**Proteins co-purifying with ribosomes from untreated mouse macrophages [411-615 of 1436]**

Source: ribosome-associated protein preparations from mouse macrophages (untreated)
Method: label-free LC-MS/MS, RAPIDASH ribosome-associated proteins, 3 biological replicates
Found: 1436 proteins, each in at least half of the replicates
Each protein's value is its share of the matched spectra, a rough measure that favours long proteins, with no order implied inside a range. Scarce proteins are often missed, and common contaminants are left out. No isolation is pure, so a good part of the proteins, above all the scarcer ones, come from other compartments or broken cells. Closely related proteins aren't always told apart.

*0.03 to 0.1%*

| Symbol | Usual location |
| --- | --- |
| Acad10 |  |
| Aldh16a1 |  |
| Anxa1 | nucleus and cytoplasm |
| Ap1b1 | cytoplasmic vesicle and clathrin-coated vesicle membrane |
| Apobec1 | cytoplasm and nucleus |
| Arhgef2 | cytoplasm and cytoskeleton |
| Arpc4 | cytoplasm and cytoskeleton |
| Asph | endoplasmic reticulum and sarcoplasmic reticulum membrane |
| Atp5mg | mitochondrion |
| Atp5pb | mitochondrion |
| Atp6v0d2 |  |
| Atp6v1d | membrane and cytoplasmic vesicle |
| Atp6v1h | cytoplasmic vesicle and clathrin-coated vesicle membrane |
| Btf3 | cytoplasm and nucleus |
| Camk2d | cell membrane and sarcolemma |
| Canx | endoplasmic reticulum and mitochondrion |
| Capza1 | cytoplasm and cytoskeleton |
| Capza2 |  |
| Cfl1 | nucleus and cytoplasm |
| Chchd3 | mitochondrion and cytoplasm |
| Chlsn | secreted |
| Clpx | mitochondrion |
| Clta | cytoplasmic vesicle membrane and membrane |
| Copg2 | cytoplasm and cytosol |
| Coro1a | cytoplasm and cytoskeleton |
| Csnk2a1 | nucleus |
| Csnk2a2 | nucleus and cytoplasm |
| Csnk2b | nucleus |
| Ctcf | nucleus and nucleoplasm |
| Ctnnd1 | cell junction and adherens junction |
| Ctsb | lysosome and melanosome |
| Ddb1 | cytoplasm and nucleus |
| Ddx1 | nucleus and cytoplasm |
| Dera | cytoplasm and cytoplasmic granule |
| Dmxl1 |  |
| Drg1 | nucleus and cytoplasm |
| Dsp | cell junction and desmosome |
| Eef1b |  |
| Eef1d | nucleus |
| Eif4a1 | cytoplasm and perinuclear region |
| Eif4a3 | nucleus and cytoplasm |
| Eif5b | cytoplasm |
| Elavl1 | cytoplasm and nucleus |
| Elmo1 | cytoplasm and cell membrane |
| Eps15 | cytoplasm and cell membrane |
| Farsa | cytoplasm |
| Fbl | nucleus and nucleolus |
| Flnb | cytoplasm and cell cortex |
| Ftl1 | cytoplasm and cytoplasmic vesicle |
| Fxr1 | cytoplasm and cytoplasmic ribonucleoprotein granule |
| Gapdh | cytoplasm and cytosol |
| Gcn1 | cytoplasm |
| Gnl3 | nucleus and nucleolus |
| Grwd1 | nucleus and nucleolus |
| Gtpbp4 | nucleus and nucleolus |
| Gusb | lysosome and endoplasmic reticulum |
| H1-0 | nucleus and chromosome |
| Hk1 | mitochondrion and cytoplasm |
| Hnrnpc | nucleus |
| Hnrnpd | nucleus and cytoplasm |
| Hnrnph1 | nucleus and nucleoplasm |
| Hnrnph2 | nucleus and nucleoplasm |
| Hnrnpul2 | nucleus |
| Hsd17b10 | mitochondrion |
| Hsd17b12 | endoplasmic reticulum |
| Hspa1a | cytoplasm and nucleus |
| Hspa1b | cytoplasm and cytoskeleton |
| Hspa1l |  |
| Igf2bp2 | nucleus and cytoplasm |
| Ilf3 | nucleus and nucleolus |
| Impdh1 | cytoplasm and nucleus |
| Krt19 |  |
| Larp4b | cytoplasm and cytosol |
| Larp7 | nucleus and nucleoplasm |
| Lsg1 | cytoplasm and endoplasmic reticulum |
| Luc7l |  |
| Luc7l3 | nucleus |
| Macf1 | cytoplasm and cytoskeleton |
| Mpo | lysosome |
| Mrpl14 | mitochondrion |
| Mrpl18 | mitochondrion |
| Mrpl21 | mitochondrion |
| Mrpl23 | mitochondrion |
| Mrpl27 | mitochondrion |
| Mrpl30 | mitochondrion |
| Mrpl4 | mitochondrion |
| Mrpl40 | mitochondrion |
| Mrpl53 | mitochondrion |
| Mrps10 | mitochondrion |
| Mrps18a | mitochondrion |
| Mrps18b | mitochondrion |
| Mrps2 | mitochondrion |
| Mrps25 | mitochondrion |
| Mrps26 | mitochondrion |
| Mrps28 | mitochondrion |
| Msr1 | membrane |
| Mycbp2 | nucleus and cell projection |
| Myef2 | nucleus |
| Myo1e | cytoplasm and cell junction |
| Myo1f |  |
| Myo9b | cytoplasm and cell cortex |
| Naca | cytoplasm and nucleus |
| Nap1l1 | nucleus and cytoplasm |
| Napg | membrane and Golgi |
| Ndufa13 | mitochondrion and nucleus |
| Ndufs6 | mitochondrion |
| Ndufs7 | mitochondrion |
| Ndufv2 | mitochondrion |
| Nemf | cytoplasm and cytosol |
| Nmd3 | cytoplasm and nucleus |
| Nmt1 | cytoplasm and cytosol |
| Nob1 | nucleus |
| Nop56 | nucleus and nucleolus |
| Nostrin | cell membrane and cytoplasmic vesicle |
| Nrp1 | mitochondrion and cell membrane |
| Nsun2 | nucleus and nucleolus |
| Osbpl8 | endoplasmic reticulum and nucleus |
| Pcbp1 | nucleus and cytoplasm |
| Pcbp2 | nucleus and cytoplasm |
| Pcna | nucleus |
| Pkm | cytoplasm and nucleus |
| Plxnb2 | cell membrane |
| Polr2a | nucleus and cytoplasm |
| Polr2b | nucleus |
| Ppp2r1a | cytoplasm and nucleus |
| Prkra | cytoplasm and perinuclear region |
| Psap | secreted and lysosome |
| Psmd5 |  |
| Psme1 |  |
| Psme4 | cytoplasm and cytosol |
| Ptbp3 |  |
| Puf60 | nucleus |
| Rad50 | nucleus and chromosome |
| Ranbp10 | cytoplasm and nucleus |
| Ranbp9 | cytoplasm and cell membrane |
| Rbm14 | nucleus and nucleolus |
| Rbm28 | nucleus and nucleolus |
| Rpl29 | cytoplasm |
| Rpn2 | endoplasmic reticulum |
| Rsl1d1 | nucleus and nucleolus |
| Rtcb | nucleus and cytoplasm |
| Rtn4 | endoplasmic reticulum and cell membrane |
| Samm50 | mitochondrion and cytoplasm |
| Sart3 | nucleus and nucleoplasm |
| Sbds | cytoplasm and nucleus |
| Sec16a | endoplasmic reticulum and Golgi |
| Sf3b3 | nucleus |
| Slc25a11 | mitochondrion |
| Smarca4 | nucleus |
| Smarcc2 | nucleus |
| Smarce1 | nucleus |
| Smc2 | nucleus and cytoplasm |
| Snrnp200 | nucleus |
| Snrnp70 | nucleus and nucleoplasm |
| Snrpa1 | nucleus |
| Snx2 | early endosome membrane and cell projection |
| Son | nucleus |
| Sp110 | nucleus |
| Sqstm1 | cytoplasmic vesicle and autophagosome |
| Srpk1 | cytoplasm and nucleus |
| Srsf1 | cytoplasm and nucleus |
| Srsf3 | nucleus and cytoplasm |
| Stab1 | membrane |
| Tgm2 | cytoplasm and cytosol |
| Trim28 | nucleus |
| Tubg1 | cytoplasm and cytoskeleton |
| Tubgcp3 | cytoplasm and cytoskeleton |
| U2af1 | nucleus |
| Uqcrc2 | mitochondrion |
| Vdac3 | mitochondrion and membrane |
| Wdr91 | early endosome membrane and late endosome membrane |
| Ywhab | cytoplasm and melanosome |
| Zc3h15 | cytoplasm and nucleus |
| Zc3hav1 | cytoplasm and nucleus |

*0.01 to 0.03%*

| Gene | Usual location |
| --- | --- |
| Atp2a3 | endoplasmic reticulum and sarcoplasmic reticulum membrane |
| Atp6v1c1 | cytoplasmic vesicle and secretory vesicle |
| Capg | nucleus and cytoplasm |
| Cyfip1 | cytoplasm and perinuclear region |
| Ddost | endoplasmic reticulum |
| Dock7 | cell projection and axon |
| Dync1li2 | cytoplasm and cytoskeleton |
| Ehd1 | recycling endosome membrane and early endosome membrane |
| Elmo2 | cytoplasm and cytosol |
| G3bp2 | cytoplasm and stress granule |
| Gadd45gip1 | mitochondrion and nucleus |
| Gnb1 |  |
| Gvin1 | cytoplasm and cytosol |
| H4c1 | nucleus and chromosome |
| Hadhb | mitochondrion and endoplasmic reticulum |
| Lgals3 | cytoplasm and nucleus |
| Mrpl48 | mitochondrion |
| Mrpl49 | mitochondrion |
| Mrps11 | mitochondrion |
| Mrps7 | mitochondrion |
| Nap1l4 | nucleus and cytoplasm |
| Ndufs8 | mitochondrion |
| Por | endoplasmic reticulum |
| Prdx1 | cytoplasm |
| Psme2 |  |
| Rab7a | cytoplasmic vesicle and phagosome membrane |
| Snrpd2 | cytoplasm and cytosol |
| Snrpd3 | cytoplasm and cytosol |
| Stau1 | cytoplasm and rough endoplasmic reticulum |
| Sun2 | nucleus and endosome membrane |
| Tubal3 | cytoplasm and cytoskeleton |